# NADPH--cytochrome P450 reductase (POR), Oryctolagus cuniculus

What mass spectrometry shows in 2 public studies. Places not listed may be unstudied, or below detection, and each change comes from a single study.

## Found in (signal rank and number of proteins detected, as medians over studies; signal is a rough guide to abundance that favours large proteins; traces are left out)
* heart left ventricle	no. 780 of 4300 (1 study)
* liver (Oryctolagus cuniculus with Rabbit haemorrhagic disease virus)	no. 520 of 1200 (1 study)
* liver	no. 600 of 1100 (1 study)